# Streptomyces coelicolor SCO2280 (TetR-family transcriptional regulator)

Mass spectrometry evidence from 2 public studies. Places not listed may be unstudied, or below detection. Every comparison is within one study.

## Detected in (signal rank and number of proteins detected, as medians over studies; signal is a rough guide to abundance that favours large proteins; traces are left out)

cultured cells [rank 1000 of 1600 (1 study)]

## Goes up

strain 2H1I vs wild type, in Streptomyces coelicolor colonies grown on SFM agar: 1.8x (n=3)
strain 9H1A vs wild type, in Streptomyces coelicolor colonies grown on SFM agar: 1.8x (n=3)